Mus musculus Wdhd1 – WD repeat and HMG-box DNA-binding protein 1 [P59328]

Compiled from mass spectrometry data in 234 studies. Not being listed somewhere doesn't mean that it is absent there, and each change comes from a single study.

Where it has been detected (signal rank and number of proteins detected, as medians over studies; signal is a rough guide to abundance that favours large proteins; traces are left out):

- immortalized macrophages; no. 180 of 4900 (1 study)
- spermatocytes; no. 300 of 7000 (1 study)
- ML-1 cells; no. 440 of 7000 (1 study)
- MH22a cells; no. 430 of 6300 (1 study)
- spermatogonia; no. 420 of 5900 (2 studies, 380 to 460)
- lymph node T cells; no. 560 of 7000 (1 study)
- blood progenitor cells; no. 830 of 8300 (1 study)
- retinal progenitor cells; no. 630 of 4700 (1 study)
- embryo head; no. 920 of 7400 (1 study)
- posterior presomitic mesoderm; no. 950 of 7400 (1 study)
- somites; no. 1000 of 7500 (1 study)
- N9 microglia; no. 920 of 6300 (1 study)
- anterior presomitic mesoderm; no. 1000 of 7500 (1 study)
- lung tumor; no. 820 of 4400 (1 study)
- neural stem cells; no. 970 of 6200 (2 studies, 460 to 1500)
- bone marrow pro/pre-B cells; no. 810 of 4200 (1 study)
- E0771 cells; no. 1000 of 6000 (1 study)
- NSC-34 cells; no. 1000 of 6300 (1 study)
- Th17 cells; no. 1000 of 6000 (1 study)
- head; no. 1000 of 5800 (1 study)
- Th2 cells; no. 1200 of 7200 (2 studies, 950 to 1500)
- neocortex; no. 1000 of 5100 (1 study)
- preCFU-E bone marrow progenitors; no. 950 of 4400 (1 study)
- B16-F10 cells; no. 1300 of 7400 (1 study)
- MutuDC cells; no. 1200 of 6400 (1 study)
- lineage-negative bone marrow cells; no. 960 of 4000 (1 study)
- γδT17 cells; no. 1200 of 6100 (1 study)
- gastruloids; no. 1200 of 5000 (1 study)
- activated splenocytes; no. 1200 of 5000 (1 study)
- CGR8 cells; no. 1400 of 6000 (1 study)
- neuroblastoma tumor; no. 1600 of 8200 (2 studies, 1100 to 2200)
- bone marrow inflammatory monocytes; no. 1500 of 6700 (1 study)
- CD8+ T cells; no. 1500 of 6500 (13 studies, middle half 1200 to 2100)
- leukemia stem cells; no. 1400 of 6100 (2 studies, 1300 to 1600)
- preMegE bone marrow progenitors; no. 1200 of 4200 (1 study)
- bone marrow monocytes; no. 1200 of 4100 (1 study)
- Ba/F3 cells; no. 1300 of 4900 (3 studies, 1100 to 1800)
- pluripotent stem cells; no. 1600 of 7000 (1 study)
- embryonic stem cells; no. 1400 of 5000 (24 studies, middle half 1100 to 1900)
- cytotoxic T cells; no. 1600 of 6600 (5 studies, 1200 to 1900)
- MEF cells; no. 1500 of 5100 (1 study)
- embryo; no. 1600 of 5400 (2 studies, 990 to 2200)
- pre-B cells; no. 1200 of 3000 (2 studies, 1100 to 1300)
- AML cells; no. 1600 of 5600 (1 study)
- T cells; no. 1800 of 6800 (2 studies, 1700 to 2000)
- activated CD4+ T cells; no. 1600 of 4600 (2 studies, 1100 to 2000)
- pancreatic epithelial cells; no. 1700 of 5400 (1 study)
- round spermatids; no. 1900 of 6100 (2 studies, 1900 to 2000)
- KPK cells; no. 1500 of 3700 (1 study)
- T-cell blasts; no. 1600 of 4100 (1 study)
- CD4+ T cells; no. 2200 of 7100 (5 studies, 1400 to 4700)
- muscle satellite cells; no. 1400 of 2700 (1 study)
- B cells; no. 2300 of 7200 (2 studies, 420 to 4100)
- bone marrow-derived macrophages; no. 2300 of 7100 (4 studies, 690 to 3900)
- immortalized bone marrow-derived macrophages; no. 2000 of 5100 (3 studies, 1500 to 2700)
- femur; no. 2200 of 6200 (1 study)
- forearm bone; no. 2200 of 6400 (1 study)
- MPC3 cells; no. 1400 of 2500 (1 study)
- NCU10K cells; no. 1700 of 3600 (1 study)
- Hoxb8 progenitor cells; no. 2000 of 4800 (1 study)
- bone marrow; no. 2500 of 7600 (2 studies, 2400 to 2600)
- Hoxb8-derived macrophages; no. 1900 of 4300 (1 study)
- bone marrow neutrophils; no. 1700 of 3400 (1 study)
- spinal cord neural stem cells; no. 2200 of 5400 (1 study)
- pelvis; no. 2300 of 6100 (1 study)
- pancreatic cancer organoids; no. 2100 of 5100 (1 study)
- calvaria; no. 2000 of 4600 (1 study)
- mIMCD-3 cells; no. 2200 of 5100 (2 studies, 1500 to 2800)
- embryonic fibroblasts; no. 2500 of 6400 (18 studies, middle half 2000 to 2900)
- spleen; no. 2800 of 7800 (8 studies, middle half 1500 to 4200)
- Hepa 1-6 cells; no. 2500 of 6100 (2 studies, 1900 to 3100)
- activated B cells; no. 2900 of 7800 (2 studies, 2200 to 3600)
- MIN6 cells; no. 3000 of 8300 (1 study)
- LLC cells; no. 2400 of 5500 (1 study)
- GT1-7 cells; no. 2000 of 3700 (1 study)
- J774A.1 cells; no. 2500 of 5900 (1 study)
- induced regulatory T cells; no. 2000 of 3800 (1 study)
- testis; no. 2700 of 6600 (6 studies, 1400 to 3900)
- RAW264.7 cells; no. 2500 of 5300 (3 studies, 2200 to 2600)
- CLU177 cells; no. 2200 of 4100 (1 study)
- MII oocytes; no. 2500 of 5200 (2 studies, 2200 to 2800)
- C2C12 cells; no. 2700 of 6100 (2 studies, 2600 to 2900)
- thymus; no. 3100 of 7800 (3 studies, 1600 to 3600)
- KP-1 cells; no. 2100 of 3600 (1 study)
- NIH-3T3 cells; no. 2800 of 6200 (4 studies, 1600 to 3100)
- blood myeloid cells; no. 2800 of 6000 (1 study)
- hematopoietic progenitor cells; no. 2900 of 6600 (1 study)
- B16 cells; no. 2700 of 5600 (1 study)
- BMA3.1A7 cells; no. 2700 of 5500 (1 study)
- LM3 cells; no. 2800 of 5800 (1 study)
- IMG microglial cells; no. 3300 of 7700 (2 studies, 2900 to 3600)
- fetal liver HSPCs; no. 2100 of 3300 (1 study)
- Pfa1 cells; no. 2400 of 4100 (1 study)
- late 1-cell embryo; no. 2700 of 5200 (2 studies, 2300 to 3100)
- ovary; no. 3400 of 7900 (1 study)
- muscle stem cells; no. 3200 of 6900 (1 study)
- blastocyst; no. 2600 of 4400 (3 studies)
- spinal cord stem cell cultures; no. 3500 of 7700 (1 study)
- late 2-cell embryo; no. 2900 of 5200 (2 studies, 2500 to 3200)
- full-grown oocytes; no. 2300 of 3400 (1 study)
- oocytes; no. 2600 of 3900 (3 studies, 2300 to 3900)
- lung adenocarcinoma cells; no. 3200 of 5500 (1 study)
- intestinal organoids; no. 3200 of 5300 (2 studies, 2900 to 3400)
- kidney medullary cells; no. 2800 of 4200 (1 study)
- BV-2 cells; no. 3500 of 6200 (3 studies, 1400 to 3700)
- hepatoma cells; no. 4200 of 8600 (1 study)
- fibroblasts; no. 3600 of 6400 (2 studies, 2200 to 5000)
- spinal cord macrophages; no. 4200 of 8400 (1 study)
- cortical astrocytes; no. 3700 of 6500 (1 study)
- small cell lung cancer cells; no. 3600 of 5700 (1 study)
- Neuro-2a cells; no. 4100 of 7200 (2 studies, 3200 to 5000)
- iKras PDAC cells; no. 3500 of 5100 (1 study)
- colon; no. 4600 of 8800 (3 studies, 3600 to 5400)
- embryonic cerebral cortex; no. 3700 of 5300 (1 study)
- cancer-associated fibroblasts; no. 3800 of 5500 (1 study)
- mast cells; no. 4200 of 6600 (1 study)
- intestinal epithelial cells; no. 5000 of 7300 (1 study)

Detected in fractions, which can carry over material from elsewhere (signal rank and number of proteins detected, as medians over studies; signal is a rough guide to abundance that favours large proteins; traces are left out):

- embryonic stem cells, chromatin; no. 330 of 3400 (4 studies, 270 to 710)
- epiblast stem cells, chromatin; no. 410 of 4000 (1 study)
- early differentiated embryonic stem cells, chromatin; no. 440 of 4200 (1 study)
- embryonic fibroblasts, chromatin gradient fraction 4; no. 340 of 1900 (1 study)
- MH-S cells, extracellular vesicles; no. 670 of 4300 (1 study)
- embryonic stem cells, nucleus; no. 760 of 3100 (1 study)
- embryonic stem cells, nuclear extract; no. 910 of 3800 (1 study)
- RAW264.7 cells, phagosomes; no. 830 of 2800 (1 study)
- stem cells, chromatin; no. 1100 of 4600 (1 study)
- brain endothelial cells, extracellular vesicles; no. 1400 of 4900 (1 study)
- bone marrow, cytoplasm; no. 1900 of 8000 (1 study)
- pluripotent stem cells, chromatin; no. 1600 of 5600 (1 study)
- C2C12 cells, cytoplasm; no. 1900 of 6900 (1 study)

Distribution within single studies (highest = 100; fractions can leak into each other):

- thymus 100, spleen 13
- bone marrow 100, spleen 97, small intestine 39, large intestine 25
- fractions of 4T1 cells: motile vesicles 100, blebbisomes 14, small extracellular vesicles 13, 2800 g pellet 12, down to large extracellular vesicles 8

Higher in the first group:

- LPS + IL-4 stimulation vs naive, in primary B cells from mouse lymph nodes, activated in culture: 29x (n=3)
- activated vs naive, in primary B cells from mouse lymph nodes: 5.7x (n=3)
- LPS and IL-4 (24 h) vs naive, in CD19+ B cells sorted from lymph nodes of adult C57BL/6 mice: 3.6x (n=3)
- anti-CD40 (40 h) vs naive, in B cells purified from lymph nodes of adult C57BL/6 mice: 3.8x (n=3)
- anti-CD40 + IL-4 (40 h) vs naive, in B cells purified from lymph nodes of adult C57BL/6 mice: 12x (n=3)
- anti-IgM (40 h) vs naive, in B cells purified from lymph nodes of adult C57BL/6 mice: 17x (n=3)
- anti-IgM + anti-CD40 (40 h) vs naive, in B cells purified from lymph nodes of adult C57BL/6 mice: 17x (n=3); this study has 2 more such comparisons
- Candida albicans infection (5 days) vs PBS injection, in flow-sorted bone marrow neutrophils of adult mice: 3.7x (n=3)
- CD3/CD28 stimulation for 48 h vs not stimulated, Foxk1 knockout, in CD8+ T cells from wild-type mice: 10x (n=4)
- CRM12 C. rodentium-attached cells (6 dpi) vs uninfected, in EpCAM+ colonic epithelial cells sorted from distal colon of C57BL/6 mice: 1.4x (n=3)
- day 3 vs day 0 of reprogramming, wild-type, in mouse embryonic fibroblasts and early iPSC colonies during reprogramming with Yamanaka factors: 1.6x (n=3)
- Kras G12D induction (doxycycline 24 h) vs uninduced, in mouse iKras pancreatic ductal adenocarcinoma cells: 2.3x (n=2)
- wild-type Citrobacter rodentium infection vs uninfected, in intestinal epithelial cells isolated from the colon of mice: 2.2x (n=2)
- anti-THSD7A IgG vs control IgG, in wild-type mice, in isolated glomeruli of mice: 7.3x (n=7)
- postnatal day 15 vs day 10, in oocytes isolated from mouse ovaries: 2.2x (n=6)
- round spermatids vs late diplotene spermatocytes, in sorted male germ cells from mouse testis: 2.1x (n=3)

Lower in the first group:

- Eif4a1 knockout vs wild type, in splenic B cells from Cd23-cre mice activated for 24 h on CD40L-expressing feeder cells with IL-4: 2.2x (n=3)
- rapamycin vs no rapamycin, both with anti-IgM + anti-CD40 + IL-4, in primary B cells from mouse lymph nodes, activated in culture: 2.2x (n=3)
- MYCi361 vs untreated, both activated, in primary B cells from mouse lymph nodes: 3.9x (n=3)
- TLR9 ligand added vs none, in wild-type B cells stimulated with anti-IgM and anti-CD40, in splenic CD23+ B cells from mice, purified and stimulated in vitro: 1.7x (n=4)
- TLR9 ligand added vs none, in Rock1 knockout B cells stimulated with anti-IgM and anti-CD40, in splenic CD23+ B cells from mice, purified and stimulated in vitro: 1.7x (n=4)
- quizartinib (24 h) vs untreated, in mouse Ba/F3 cells expressing FLT3-ITD with the insertion in the juxtamembrane domain: 1.9x (n=4)
- midostaurin (100 nM, 24 h) vs untreated, in subcellular fractions of mouse Ba/F3 cells expressing FLT3-ITD in the juxtamembrane domain: 2.9x (n=4)
- Compound 27 Elovl1 inhibitor (5 days) vs vehicle, in cytoplasmic fraction of bone marrow cells from INR leukemic mice co-cultured with bone marrow endothelial cells: 1.7x (n=3)
- Compound 27 Elovl1 inhibitor (7 days) vs vehicle, in membrane fraction of bone marrow cells from INR leukemic mice co-cultured with bone marrow endothelial cells: 1.6x (n=3)
- C. rodentium-attached vs non-attached cells, wild-type infection at 6 dpi, in EpCAM+ colonic epithelial cells sorted from distal colon of C57BL/6 mice: 2.1x (n=3)
- C. rodentium-attached vs non-attached cells, CRM12 infection at 6 dpi, in EpCAM+ colonic epithelial cells sorted from distal colon of C57BL/6 mice: 1.4x (n=3)
- ZNG1 mutant vs wild type, both with Beng50, in cultured mouse cells with mutant ZNG1 vs cultured mouse cells with wild-type ZNG1: 1.6x (n=4)
- CYLD-deficient vs wild-type, day 3 of reprogramming, in mouse embryonic fibroblasts and early iPSC colonies during reprogramming with Yamanaka factors: 1.9x (n=3)
- Ctu1 knockout vs control, both with 50 nM rapamycin, in mouse EPP2 pancreatic cancer cells with doxycycline-induced Cas9: 1.9x (n=5)
- Elp3 knockout vs control, both with 50 nM rapamycin, in mouse EPP2 pancreatic cancer cells with doxycycline-induced Cas9: 1.9x (n=5)
- 50 nM rapamycin (40 h) vs DMSO in Ctu1 knockout cells, in mouse EPP2 pancreatic cancer cells with doxycycline-induced Cas9: 1.9x (n=5)
- 50 nM rapamycin (40 h) vs DMSO in Elp3 knockout cells, in mouse EPP2 pancreatic cancer cells with doxycycline-induced Cas9: 1.8x (n=5)
- 6-AN/Cys@ZIF-8 (24 h) vs untreated, in mouse Hepa1-6 hepatoma cells: 2.1x (n=4)
- day 4 neutrophils vs day 0 progenitors, control cells, in neutrophils differentiated from mouse Hoxb8 cells for 4 days vs mouse Hoxb8 cell-derived progenitors, before differentiation: 22x (n=3)
- Pam3CSK4 (100 ng/mL, 6 h) vs untreated, in immortalized bone-marrow-derived macrophages from mice: 7.6x (n=3)
- extracellular Kdo2-lipid A (1 ng/mL, 24 h) vs untreated, in immortalized bone-marrow-derived macrophages from mice: 1.6x (n=3)
- transfected Kdo2-lipid A (1 ng/mL, 24 h) vs untreated, in immortalized bone-marrow-derived macrophages from mice: 2.4x (n=3)
- Pam3CSK4 priming then transfected Kdo2-lipid A vs untreated, in immortalized bone-marrow-derived macrophages from mice: 7.3x (n=3)
- Pam3CSK4 priming then transfected lipid IVa vs untreated, in immortalized bone-marrow-derived macrophages from mice: 3.9x (n=3)
- LPS (6 h) vs untreated, in MARCKS knockout cells, in immortalized mouse macrophages with CRISPR MARCKS knockout: 1.5x (n=3)
- differentiated enterocyte-like state (Wnt inhibition with IWP-2) vs crypt-like state (Wnt stimulation with CHIR99021), in mini-gut organoids grown from mouse Lgr5+ intestinal stem cells in Matrigel: 1.9x (n=3)
- differentiated (Wnt inhibition, IWP-2) vs crypt-like (Wnt stimulation, CHIR99021), in mini-gut organoids grown in Matrigel from mouse Lgr5+ intestinal stem cells: 1.8x (n=3)
- Mycobacterium tuberculosis infection (MOI 5, 24 h) vs uninfected, in J774.2 mouse macrophage cells: 1.6x (n=3)
- Foxn1 overexpression vs GFP control, both in normoxia, in cultured mouse keratinocytes co-cultured with dermal fibroblasts: 2.2x
- Foxn1 overexpression vs GFP control, both in hypoxia, in cultured mouse keratinocytes co-cultured with dermal fibroblasts: 2x
- Slc33a1 knockout with empty vector vs Slc33a1 cDNA add-back, in Slc33a1 knockout KPK mouse lung cancer cells: 1.5x (n=3)
- Neisseria OMVs (50 µg/mL, 24 h) vs PBS, in mouse macrophages in culture: 2x (n=3)
- IgE and IL-4 vs untreated, in cultured primary mouse mast cells: 1.8x (n=4)
- IgE and IL-33 vs untreated, in cultured primary mouse mast cells: 1.6x (n=4)
- IL-4 and IL-33 vs untreated, in cultured primary mouse mast cells: 1.6x (n=4)
- IgE, IL-4 and IL-33 vs untreated, in cultured primary mouse mast cells: 2.5x (n=4)
- osmotic stress (sucrose 450 mosm/L, 24 h) vs control medium, both mock transfected, in mouse embryonic fibroblast (MEF) cells: 1.7x (n=5)
- osmotic stress (sucrose 450 mosm/L, 24 h) vs control medium, both Bpgm knockdown, in mouse embryonic fibroblast (MEF) cells: 1.6x (n=5)
- 4F mini-oocytes (day 21) vs in vivo fully grown oocytes, in oocyte-like cells (mini-oocytes) induced in culture from mouse embryonic stem cells vs fully grown oocytes collected from ovaries of mice: 3.2x (n=3)
- 8F mini-oocytes (day 21) vs in vivo fully grown oocytes, in oocyte-like cells (mini-oocytes) induced in culture from mouse embryonic stem cells vs fully grown oocytes collected from ovaries of mice: 5.4x (n=3)
- E15.5 vs E14, in neocortex lysate of CD-1 mice: 4.4x (n=3)
- Mettl9 knockout vs wild type, in neural stem cells differentiated in culture from mouse E14 embryonic stem cells: 1.7x (n=3)
- postnatal day 5 vs day 2, in oocytes isolated from mouse ovaries: 2.5x (n=6)
- IFN-γ and LPS (24 h) vs untreated, in mouse RAW264.7 macrophage cell line: 2.3x (n=3, technical repeats)
- IFN-γ activation vs resting, in phagosomes isolated from RAW264.7 mouse macrophages: 8.7x (n=3)
- LPS vs untreated, in ROSA control knockout cells, in RAW264.7-Dox-Cas9 mouse macrophage cells with Cas9 induced by doxycycline: 1.6x (n=3)
- early pachytene vs zygotene spermatocytes, in sorted male germ cells from mouse testis: 1.6x (n=3)
- 4 weeks vs 1 week of age, in spleen of C57BL/6J mice: 2.6x (n=10)
- 8 weeks vs 4 weeks of age, in spleen of C57BL/6J mice: 2.5x (n=10)

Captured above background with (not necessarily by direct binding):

- anti-GR pull-down vs IgG pull-down, in wild-type cells, in anti-GR ChIP pull-downs from mouse embryonic fibroblasts: quantified only in wild-type GR (n=3)
- EdU pulse vs DMSO control, harvested immediately, in streptavidin pull-downs of EdU-labelled DNA-bound proteins from murine polyomavirus-infected C57 mouse embryonic fibroblasts: 100x (n=5)
- H3K9me3-targeted ProtA-Turbo vs IgG-targeted control, in Suv39h wild-type cells, in streptavidin pull-downs after antibody-targeted ProtA-Turbo biotinylation in mouse embryonic stem cells: 2.1x (n=2)
- Morc3-3xFLAG pull-down vs untagged control pull-down, in anti-FLAG pull-downs from crosslinked chromatin of mouse embryonic stem cells: quantified only in Morc3-FLAG (n=3)
- wild-type Morc3-3xFLAG rescue pull-down vs untagged control pull-down, in anti-FLAG pull-downs from crosslinked chromatin of mouse embryonic stem cells: 9.6x (n=3)
- biotin-labelled p300 proximity pull-down vs no-biotin control, in streptavidin pull-downs from mouse gastruloids expressing a p300 proximity-labelling fusion: 4x (n=3)
- BIN1 isoform 1-TurboID vs cytosolic TurboID proximity labeling, in streptavidin pull-downs of TurboID-biotinylated proteins from mouse N2a neuroblastoma cells stably expressing TurboID, labelled with 50 µM biotin for 30 min: 2.4x (n=3)
- MCM2-TurboID pull-down vs control, in streptavidin pull-downs of biotinylated proteins from S-phase synchronized mouse NIH3T3 cells: 16x (n=2)
- POLE3-TurboID pull-down vs control, in streptavidin pull-downs of biotinylated proteins from S-phase synchronized mouse NIH3T3 cells: 110x (n=2)
- POLE4-TurboID pull-down vs control, in streptavidin pull-downs of biotinylated proteins from S-phase synchronized mouse NIH3T3 cells: 29x (n=2)
- Anxa1-Cre APEX2 pull-down vs Cre-negative control, Lrrk2 G2019S vehicle, in streptavidin pull-downs of APEX2-biotinylated proteins from the striatum of adult mice with Anxa1-Cre-targeted dopamine axons: quantified only in G2019S vehicle (n=3)

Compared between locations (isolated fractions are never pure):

- MoVes vs small EVs, in extracellular vesicles from mouse 4T1 breast cancer cells: 8.5x higher (n=3)
- MoVes vs large EVs, in extracellular vesicles from mouse 4T1 breast cancer cells: 10x higher (n=3)
- TIS vs parental cell lysate, in Mus musculus T-cell blasts: 2.3x lower (n=3)
- exosomes vs parental cell lysate, in Mus musculus T-cell blasts: 2.1x lower (n=3)
- exosomes vs parental cell lysate, in Mus musculus T-cell blasts: 3.1x lower (n=3)
- thymus vs spleen, in Mus musculus: 6.4x higher (n=3)

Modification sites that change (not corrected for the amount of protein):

- S1077 phosphorylation (P59328): HBSS starvation (1 h) vs fed DMEM, in ULK1-re-expressing cells, in ULK1/ULK2 double knockout mouse embryonic fibroblasts: 6.9x lower (n=5)
- S1077 phosphorylation (P59328): 5 min of epiblast-like cell induction vs untreated, in mouse embryonic stem cells (E14TG2a) differentiated towards epiblast-like cells: 14x higher (n=4)
- S1077 phosphorylation (P59328): 30 min of epiblast-like cell induction vs untreated, in mouse embryonic stem cells (E14TG2a) differentiated towards epiblast-like cells: 15x higher (n=4)
- S377 phosphorylation (P59328): Fgfr2 lacking exon 18 fused to Bicc1 vs full-length Fgfr2 fused to Bicc1, in mouse NMuMG mammary epithelial cells stably expressing the indicated construct: 2.2x lower (n=3)
- S388 phosphorylation (P59328): Fgfr2 lacking exon 18 vs full-length Fgfr2, in mouse NMuMG mammary epithelial cells stably expressing the indicated construct: quantified only in Fgfr2-FL (n=4)
- S400 phosphorylation (P59328): JAK2 V617F vs wild-type JAK2, both untreated, in mouse Ba/F3 pro-B cells expressing JAK2: 1.6x lower (n=4)
- S400 phosphorylation (P59328): day 3 vs day 1 after plating, Erk1 R84H, in mouse NIH3T3 cell clones stably expressing human Erk1: 2.8x lower (n=3)
- S821 phosphorylation (P59328): JAK2 V617F vs wild-type JAK2, both untreated, in mouse Ba/F3 pro-B cells expressing JAK2: 14x higher (n=4)
- S821 phosphorylation (P59328): EPO vs untreated, wild-type JAK2, in mouse Ba/F3 pro-B cells expressing JAK2: 12x higher (n=4)
- S851 phosphorylation (P59328): Ybx1 shRNA knockdown vs non-targeting shRNA, in mouse Ba/F3 pro-B cells expressing JAK2 V617F: 2.4x lower (n=4)
- S898 phosphorylation (E9QPB3): cisplatin (5 µM, 4 h) vs untreated, in mouse embryonic stem cells grown in SILAC medium: 4.1x higher (n=6)
- S898 phosphorylation (E9QPB3): etoposide (0.5 µM, 4 h) vs untreated, in mouse embryonic stem cells grown in SILAC medium: 8.8x higher (n=2)
- T819 phosphorylation (P59328): TNF vs untreated, both insulin-stimulated, in mouse 3T3-L1 adipocytes differentiated in culture: 2.8x higher (n=4)